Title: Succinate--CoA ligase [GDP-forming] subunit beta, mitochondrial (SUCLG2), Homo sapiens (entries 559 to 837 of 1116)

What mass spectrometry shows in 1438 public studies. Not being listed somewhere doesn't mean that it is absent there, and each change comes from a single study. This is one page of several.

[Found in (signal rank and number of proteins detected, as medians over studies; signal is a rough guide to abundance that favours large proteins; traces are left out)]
  differentiated neurons  no. 1100 of 3200 (1 study)
  pluripotent stem cells  no. 1400 of 5600 (1 study)
  ERα-CALUX cells  no. 1300 of 4700 (1 study)
  92-1 cells  no. 1000 of 2900 (1 study)
  mature monocyte-derived dendritic cells  no. 1200 of 3800 (1 study)
  macrophages  no. 1100 of 3600 (2 studies, 990 to 1300)
  D283 Med cells  no. 1900 of 9600 (1 study)
  BEAS-2B cells  no. 1400 of 5200 (2 studies, 1200 to 1600)
  VL-17A cells  no. 1500 of 6100 (1 study)
  SK-N-BE(2) cells  no. 1600 of 6600 (2 studies, 1200 to 1900)
  KM12 cells  no. 1400 of 5500 (2 studies, 450 to 2400)
  U937 cells  no. 1400 of 5400 (6 studies, 720 to 1600)
  gastric tumor tissue immune cells  no. 780 of 1600 (1 study)
  K562 cells  no. 1500 of 5900 (24 studies, middle half 960 to 1800)
  OV81.2 cells  no. 1600 of 7200 (1 study)
  Caki-2 cells  no. 1100 of 3300 (1 study)
  blood outgrowth endothelial cells  no. 1800 of 8300 (1 study)
  melanoma  no. 1700 of 7300 (3 studies, 800 to 1900)
  podocytes  no. 1000 of 2700 (2 studies, 640 to 1400)
  Ramos cells  no. 1400 of 5500 (4 studies, 1100 to 1700)
  SW1710 cells  no. 980 of 2500 (1 study)
  EBC-1 cells  no. 1400 of 5000 (2 studies, 1000 to 1700)
  A431/CCKBR cells  no. 1200 of 3500 (1 study)
  limbal epithelial stem cells  no. 1300 of 4100 (1 study)
  intrahepatic cholangiocarcinoma cell lines  no. 1000 of 2700 (1 study)
  monocyte-derived mature dendritic cells (Homo sapiens with Human alphaherpesvirus 1)  no. 1200 of 3900 (1 study)
  DAOY cells  no. 1500 of 5900 (2 studies, 990 to 2000)
  monocyte-derived mature dendritic cells  no. 1200 of 3900 (1 study)
  HaCaT cells  no. 1400 of 4900 (6 studies, 540 to 2100)
  NCI-H23 cells  no. 1500 of 6100 (2 studies, 1300 to 1800)
  tonsil  no. 1200 of 3600 (2 studies, 1100 to 1300)
  embryonic stem cells  no. 1700 of 7200 (5 studies, 1200 to 2600)
  AC16 cells (Homo sapiens with Severe acute respiratory syndrome coronavirus 2)  no. 1300 of 4400 (1 study)
  HEK293 cells  no. 1500 of 6000 (47 studies, middle half 1100 to 1900)
  Jurkat cells  no. 1600 of 6200 (17 studies, middle half 1400 to 1800)
  HPAC cells  no. 980 of 2400 (3 studies, 630 to 1200)
  SK-N-SH cells (Homo sapiens with Severe acute respiratory syndrome coronavirus 2)  no. 1400 of 4600 (1 study)
  Caki-1 cells  no. 1100 of 2800 (2 studies, 870 to 1200)
  infrarenal aorta  no. 970 of 2300 (1 study)
  neural stem cells  no. 1800 of 8400 (2 studies, 1700 to 2000)
  astrocytes  no. 1400 of 4800 (2 studies, 540 to 2200)
  NB4 cells  no. 1400 of 4900 (2 studies, 1100 to 1700)
  keratinocytes  no. 1300 of 4100 (6 studies, 1000 to 2300)
  OVCAR-8 cells  no. 1600 of 6300 (2 studies, 1400 to 1800)
  metastatic pancreatic ductal adenocarcinoma tumor  no. 1700 of 7000 (1 study)
  RPTEC/TERT1 cells  no. 1200 of 3300 (2 studies, 1100 to 1300)
  iPSC-derived podocytes  no. 1200 of 3400 (1 study)
  endometrial stromal cells  no. 730 of 1300 (1 study)
  NCI-H838 cells  no. 1100 of 3100 (1 study)
  appendix  no. 920 of 2000 (1 study)
  NCI-H1650 cells  no. 1200 of 3300 (1 study)
  monocyte-derived dendritic cells  no. 950 of 2100 (1 study)
  lymph node perfusate  no. 790 of 1500 (1 study)
  OVSAHO cells  no. 1500 of 5000 (1 study)
  blood neutrophils  no. 1300 of 3900 (8 studies, middle half 1100 to 1700)
  SiHa cells  no. 780 of 1400 (1 study)
  aortic smooth muscle cells  no. 1500 of 5300 (1 study)
  SeAx cells  no. 1200 of 3500 (1 study)
  NBL-S cells  no. 1300 of 3900 (1 study)
  ECRF24 cells  no. 1200 of 3300 (1 study)
  oral squamous cell carcinoma tissue  no. 860 of 1700 (1 study)
  Flp-In T-REx 293 cells  no. 1900 of 8300 (1 study)
  lung airway cells  no. 810 of 1500 (1 study)
  CFPAC-1 cells  no. 990 of 2200 (2 studies, 900 to 1100)
  THP-1 cells (Homo sapiens with Mycobacterium marinum)  no. 1200 of 3100 (1 study)
  UT-7 cells  no. 1600 of 5900 (1 study)
  testicular peritubular cells  no. 1100 of 2600 (2 studies, 740 to 1400)
  embryoid bodies  no. 1800 of 7200 (1 study)
  HLE-B3 cells  no. 1500 of 4600 (1 study)
  HMEC-1 cells  no. 1200 of 3300 (1 study)
  HCC827 cells  no. 1500 of 4500 (2 studies, 510 to 2400)
  stem cell-derived islets  no. 1500 of 4700 (1 study)
  medulloblastoma  no. 1900 of 7700 (2 studies, 1400 to 2400)
  K029A cells  no. 1800 of 6600 (1 study)
  pancreatic tumor stroma  no. 960 of 1900 (1 study)
  brain microvascular endothelial cells  no. 1500 of 4900 (5 studies, 960 to 1700)
  786-O cells  no. 960 of 1900 (2 studies, 790 to 1100)
  RT-112 cells  no. 1100 of 2600 (1 study)
  bone marrow reticulocytes  no. 920 of 1700 (1 study)
  Ewing sarcoma cells  no. 1900 of 7300 (1 study)
  JHOC-5 cells  no. 1800 of 6900 (2 studies, 1400 to 2300)
  HCT-15 cells  no. 1700 of 5900 (2 studies, 1200 to 2100)
  MOLT-16 cells  no. 1300 of 3400 (1 study)
  mature scar  no. 830 of 1400 (1 study)
  trophoblast stem cells  no. 1600 of 5200 (2 studies, 1300 to 1900)
  PC-3 and PC-3M cells  no. 1100 of 2600 (1 study)
  KGN cells  no. 1400 of 4100 (3 studies, 1200 to 1500)
  H460 cells  no. 1500 of 4800 (2 studies, 1400 to 1700)
  anus  no. 1100 of 2600 (1 study)
  neural progenitor cells  no. 1400 of 4000 (6 studies, 810 to 2800)
  A1847 cells  no. 1500 of 4400 (1 study)
  skull  no. 1600 of 5100 (1 study)
  PNT1A cells  no. 1600 of 5300 (1 study)
  trigeminal ganglion  no. 1100 of 2300 (1 study)
  HEK293A cells  no. 1500 of 4400 (1 study)
  ovary  no. 1400 of 3600 (2 studies, 1300 to 1500)
  LUHMES cells  no. 1600 of 4700 (2 studies, 1200 to 2000)
  medulla oblongata  no. 1200 of 2900 (1 study)
  dorsolateral prefrontal cortex  no. 1200 of 2800 (1 study)
  RD cells (Homo sapiens with Enterovirus A71)  no. 1200 of 2600 (1 study)
  vertebra  no. 1800 of 5700 (1 study)
  aortic valve  no. 1400 of 3800 (1 study)
  Hs 766T cells  no. 1200 of 2700 (1 study)
  ES-2 cells  no. 1600 of 4800 (1 study)
  RPE1 cells  no. 1400 of 3800 (4 studies, 700 to 2000)
  oral squamous cell carcinoma  no. 1600 of 4600 (1 study)
  HFF-1 cells  no. 1700 of 5400 (3 studies, 1100 to 1700)
  SH-SY5Y cells  no. 2000 of 7500 (13 studies, middle half 1800 to 2100)
  low-density neutrophils  no. 1300 of 3200 (1 study)
  ALL-SIL cells  no. 1400 of 3300 (1 study)
  H1688 cells  no. 1100 of 2200 (1 study)
  MKL-1 cells (Homo sapiens with Merkel cell polyomavirus)  no. 1500 of 3900 (1 study)
  H1975 cells  no. 1300 of 3000 (1 study)
  pancreatic ductal adenocarcinoma cells  no. 910 of 1400 (1 study)
  WaGa cells (Homo sapiens with Merkel cell polyomavirus)  no. 1600 of 4200 (1 study)
  DLD-1 cells  no. 1600 of 4200 (8 studies, middle half 1200 to 1900)
  lymph node  no. 1100 of 2000 (1 study)
  adipose-derived stem cells  no. 1300 of 3100 (1 study)
  NCH82 cells  no. 1200 of 2600 (1 study)
  stem cell-derived cerebral organoids  no. 1800 of 5600 (1 study)
  HSB-2 cells  no. 1400 of 3300 (1 study)
  cytotrophoblast progenitor cells  no. 1300 of 2900 (1 study)
  neutrophils  no. 1400 of 3100 (4 studies, 1200 to 1500)
  SaOS-2 cells  no. 2100 of 7000 (1 study)
  MDA-MB-436 cells  no. 1000 of 1600 (1 study)
  cerebral cortex  no. 1800 of 5500 (4 studies, 1200 to 3200)
  femoral artery  no. 1500 of 3600 (1 study)
  RKO cells  no. 1900 of 5900 (7 studies, 660 to 2400)
  sperm  no. 1800 of 5000 (5 studies, 1200 to 2100)
  Capan-2 cells  no. 1200 of 2400 (3 studies, 590 to 1300)
  cardiac fibroblasts  no. 1400 of 3200 (2 studies, 910 to 1900)
  thymus  no. 1400 of 3100 (1 study)
  OE33 cells  no. 1700 of 4600 (2 studies, 1500 to 1900)
  COR-L24 cells  no. 2300 of 8500 (1 study)
  sonicate fluid  no. 1300 of 2700 (1 study)
  C-28/I2 cells  no. 1600 of 3800 (1 study)
  H226 cells  no. 1400 of 3100 (1 study)
  gingiva  no. 960 of 1400 (1 study)
  HEK293T cells (Homo sapiens with Severe acute respiratory syndrome coronavirus 2)  no. 1800 of 5200 (1 study)
  neuroepithelial stem cells  no. 1500 of 3200 (1 study)
  tear fluid  no. 1400 of 2900 (2 studies, 1100 to 1600)
  LNCaP-abl cells  no. 1100 of 1900 (1 study)
  premotor cortex  no. 1600 of 3700 (1 study)
  epithelial cells  no. 1400 of 2900 (1 study)
  triple-negative breast cancer cells  no. 1200 of 2300 (1 study)
  urine  no. 1200 of 2300 (1 study)
  hippocampus  no. 1700 of 4200 (3 studies, 1000 to 2800)
  meibomian gland carcinoma cells  no. 1600 of 3800 (1 study)
  substantia nigra  no. 1900 of 5000 (2 studies, 1500 to 2300)
  hTERT-BJ-5ta fibroblasts  no. 1300 of 2300 (1 study)
  PeTa cells  no. 1600 of 3700 (1 study)
  medulloblastoma tumor  no. 2400 of 8300 (1 study)
  amnion  no. 1200 of 2100 (1 study)
  MUTZ-3 cells  no. 1700 of 4200 (1 study)
  iPSC-derived dopaminergic neurons  no. 2500 of 8800 (1 study)
  NIH:OVCAR-3 cells  no. 1900 of 4900 (1 study)
  olfactory bulb  no. 1500 of 3000 (2 studies, 1000 to 1900)
  gingival crevicular fluid (Homo sapiens with microbial community)  no. 1300 of 2500 (1 study)
  SK-N-BE(2)-C cells  no. 1800 of 4700 (1 study)
  myoblasts  no. 1400 of 2700 (2 studies, 890 to 1900)
  pelvis  no. 2000 of 5400 (1 study)
  HK-2 cells  no. 1800 of 4600 (2 studies, 960 to 2700)
  iPSC-derived cardioids  no. 1800 of 4600 (1 study)
  carotid atherosclerotic plaque  no. 1800 of 4400 (1 study)
  BE(2)-C cells  no. 2000 of 5400 (2 studies, 1800 to 2200)
  HFF-1 cells (Homo sapiens with Monkeypox virus)  no. 1500 of 3000 (1 study)
  PL-21 cells  no. 2100 of 5700 (1 study)
  SUIT-2 cells  no. 1400 of 2500 (1 study)
  HGEK-16 gingival keratinocytes (Homo sapiens with Aggregatibacter aphrophilus)  no. 1600 of 3300 (1 study)
  induced pluripotent stem cells  no. 2400 of 7500 (12 studies, middle half 2100 to 3100)
  HPAF-II cells  no. 1500 of 2700 (3 studies, 770 to 1700)
  HGEK-16 gingival keratinocytes (Homo sapiens with Aggregatibacter aphrophilus with Aggregatibacter actinomycetemcomitans)  no. 1600 of 3300 (1 study)
  double-positive cells  no. 2100 of 5800 (1 study)
  iPSC-derived midbrain dopaminergic neurons  no. 2300 of 6800 (2 studies, 1900 to 2700)
  HaCaT cells (Homo sapiens with Human alphaherpesvirus 1)  no. 2100 of 5800 (1 study)
  blood platelets  no. 1700 of 3700 (2 studies, 1200 to 2200)
  sensorimotor cortex  no. 1600 of 3200 (1 study)
  bone marrow mesenchymal progenitor cells  no. 1700 of 3500 (1 study)
  muscle-tendon tissue  no. 1600 of 3000 (1 study)
  A2780 cells  no. 2200 of 6100 (4 studies, 1100 to 2300)
  induced neurons  no. 2300 of 6700 (4 studies, 1500 to 3100)
  olfactory mucosa  no. 1600 of 3300 (1 study)
  circulating osteoprogenitor cells  no. 1500 of 2900 (1 study)
  platelets  no. 1700 of 3500 (2 studies, 1300 to 2100)
  CCRF-CEM cells  no. 1700 of 3600 (1 study)
  HEK293 Flp-In cells  no. 2700 of 8400 (1 study)
  middle temporal gyrus  no. 1700 of 3200 (1 study)
  HD-MB03 cells  no. 1900 of 4300 (2 studies)
  temporal cortex  no. 2000 of 4800 (2 studies, 1300 to 2800)
  HGEK-16 gingival keratinocytes  no. 1600 of 3100 (1 study)
  CD34+ bone marrow cells  no. 1900 of 4100 (1 study)
  Huh7 cells (Homo sapiens with Zika virus)  no. 1300 of 1800 (1 study)
  RMG-1 cells  no. 1500 of 2500 (1 study)
  HGEK-16 gingival keratinocytes (Homo sapiens with Aggregatibacter actinomycetemcomitans)  no. 1700 of 3300 (1 study)
  NLF cells  no. 1800 of 3600 (1 study)
  type 1 skeletal muscle fibers  no. 1300 of 1900 (1 study)
  SK-N-BE(2) cells (Homo sapiens with Human alphaherpesvirus 3)  no. 2300 of 5600 (1 study)
  H9 embryonic stem cells  no. 2100 of 4600 (1 study)
  T-REx-293 cells  no. 2600 of 7100 (2 studies, 1800 to 3400)
  intermediate monocytes  no. 2000 of 4100 (1 study)
  internal thoracic artery endothelial cells  no. 1700 of 3000 (1 study)
  occipital cortex  no. 1900 of 3800 (1 study)
  HFF cells infected with parasites (Toxoplasma gondii with Homo sapiens)  no. 2000 of 4000 (1 study)
  SUP-T1 cells  no. 1700 of 2700 (2 studies, 1300 to 2000)
  carotid artery  no. 1500 of 2200 (1 study)
  bronchial epithelial cells (Homo sapiens with Severe acute respiratory syndrome coronavirus 2)  no. 2400 of 5400 (1 study)
  LM2 cells  no. 2800 of 7400 (1 study)
  epidermis  no. 1700 of 2600 (1 study)
  myoblasts (Homo sapiens with Zika virus)  no. 1900 of 3300 (1 study)
  bronchial epithelial cells (Homo sapiens with Severe acute respiratory syndrome-related coronavirus)  no. 2400 of 5400 (1 study)
  iPSC-derived neurons  no. 2700 of 6800 (6 studies, 2100 to 4500)
  skull bone marrow  no. 2200 of 4300 (1 study)
  BxPC-3 cells  no. 1800 of 2900 (2 studies, 1300 to 2300)
  telencephalic organoids  no. 2600 of 5900 (1 study)
  pancreatic β-like cell spheroids  no. 1600 of 2400 (1 study)
  melanoma tumor  no. 1800 of 2700 (1 study)
  frontal lobe  no. 1800 of 3000 (1 study)
  CHLA-266 cells  no. 1800 of 2700 (1 study)
  brainstem  no. 2200 of 4000 (1 study)
  spleen  no. 1900 of 3200 (1 study)
  neurons  no. 2600 of 5800 (1 study)
  vertebra bone marrow  no. 2600 of 5400 (1 study)
  HMy2.C1R cells  no. 3100 of 7700 (1 study)
  frontal cortex  no. 2200 of 3900 (4 studies, 2000 to 2300)
  neural stem cell spheroids  no. 1800 of 2600 (1 study)
  hippocampal graft (Homo sapiens with Mus musculus)  no. 3100 of 7600 (1 study)
  WPMY-1 cells  no. 1900 of 3100 (1 study)
  meninges  no. 1900 of 2800 (2 studies, 1500 to 2200)
  IGROV1 cells  no. 2600 of 5200 (1 study)
  brain organoids (Homo sapiens with Oropouche virus)  no. 2600 of 5200 (1 study)
  OCI cells  no. 1900 of 2900 (1 study)
  H4 neuroglioma cells  no. 2100 of 3500 (1 study)
  stratum corneum  no. 2100 of 3500 (1 study)
  Huh-7 Lunet cells  no. 1900 of 2700 (1 study)
  PEER cells  no. 2100 of 3400 (1 study)
  2-cell embryo  no. 2800 of 6100 (1 study)
  parietal cortex  no. 2200 of 3700 (1 study)
  cerebellum  no. 2300 of 3800 (2 studies, 2200 to 2400)
  MO3.13 cells  no. 2100 of 3200 (1 study)
  3D bone model  no. 2200 of 3300 (1 study)
  iPS cells  no. 2500 of 4300 (3 studies, 1500 to 3900)
  dentate gyrus  no. 2600 of 4900 (1 study)
  BLM cells  no. 3300 of 7700 (1 study)
  Flp-In 293 cells  no. 3400 of 7700 (1 study)
  DU145 cells  no. 3000 of 6200 (2 studies, 3000 to 3100)
  Purkinje cells  no. 2300 of 3400 (1 study)
  naive pluripotent stem cells  no. 2700 of 4300 (1 study)
  Mast97 cells  no. 4000 of 8700 (1 study)
  AGS cells  no. 3100 of 5300 (3 studies, 2700 to 3600)
  perirhinal cortex  no. 3000 of 4900 (1 study)
  pelvis bone marrow  no. 3200 of 5500 (1 study)
  pluripotent stem cell-derived neurons  no. 2800 of 4100 (1 study)
  trophectoderm-like cells  no. 4400 of 8600 (1 study)
  TIG-3 cells  no. 3900 of 6700 (1 study)
  SCaBER cells  no. 3500 of 5400 (1 study)
  CA1 region of hippocampus  no. 3600 of 5300 (1 study)
  MAST109 cells  no. 4700 of 8700 (1 study)
  KCNR cells  no. 5500 of 8700 (1 study)

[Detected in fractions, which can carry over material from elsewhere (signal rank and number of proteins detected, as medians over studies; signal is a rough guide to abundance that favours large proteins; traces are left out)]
  K562 cells, mitochondria  no. 110 of 3100 (1 study)
  glomerulus, cellular fraction  no. 110 of 2300 (1 study)
  kidney tubulointerstitium, cellular fraction  no. 100 of 2000 (1 study)
  U2OS cells, mitochondrial membranes  no. 180 of 3600 (1 study)
  kidney tubulointerstitium, extracellular matrix-enriched fraction  no. 120 of 1500 (1 study)
  liver, low-speed pellet  no. 190 of 3600 (1 study)
  PC-3 cells, membranes  no. 240 of 4600 (1 study)
  brain, sarkosyl-insoluble fraction  no. 180 of 2500 (1 study)
  U2OS cells, mitochondria-enriched membranes  no. 240 of 3900 (1 study)
  U2OS cells, mitochondria  no. 180 of 2100 (1 study)
  liver, mitochondria  no. 91 of 480 (1 study)
  HepG2 cells, mitochondria  no. 180 of 1700 (1 study)
  K562 cells, mitochondria soluble fraction  no. 210 of 2200 (1 study)
  MCF7 cells, nucleus  no. 150 of 980 (1 study)
  HEK293T cells, mitochondria  no. 250 of 2800 (3 studies, 160 to 490)
  T47D cells, mitochondria  no. 230 of 2100 (1 study)
  MDA-MB-231 cells, mitochondria  no. 240 of 2100 (1 study)
  MIA PaCa-2 cells, soluble fraction  no. 240 of 2000 (1 study)
  MCF-12F cells, mitochondria  no. 240 of 2100 (1 study)
  HEK293F cells, microsomes  no. 330 of 3500 (1 study)
  gastric mucus, mucus  no. 180 of 970 (1 study)